## Central carbon metabolites after 6 h of LPS in AMPK-knockout mouse bone marrow-derived macrophages

AMPK-knockout mouse bone marrow-derived macrophages were treated with lipopolysaccharide (LPS) for 6 h and compared with unstimulated knockout cells. AMPK senses cellular energy status and promotes catabolic pathways. LPS triggers a TLR4-driven glycolytic shift in macrophages. Targeted LC-MS quantified intermediates of glycolysis, the pentose phosphate pathway and the TCA cycle.

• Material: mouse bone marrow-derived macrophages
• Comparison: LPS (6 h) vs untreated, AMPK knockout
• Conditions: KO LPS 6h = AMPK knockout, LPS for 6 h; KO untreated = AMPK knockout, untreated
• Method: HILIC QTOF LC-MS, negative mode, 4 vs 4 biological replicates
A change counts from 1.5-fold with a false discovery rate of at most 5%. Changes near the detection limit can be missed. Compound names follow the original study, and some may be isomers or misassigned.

Of 18 compounds compared, 3 were higher and none lower in “KO LPS 6h” than in “KO untreated”.

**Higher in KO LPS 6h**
• Phosphoenolpyruvic acid — 13-fold, 4/4 agree, q=2e-05
• 2-Phosphoglyceric acid or 3-Phosphoglyceric acid — 2.7-fold, 4/4 agree, q=0.04
• Malic acid — 1.5-fold, 4/4 agree, q=2e-05

Phosphoenolpyruvate rises about 13-fold, far more than 2- or 3-phosphoglycerate, and malate increases modestly.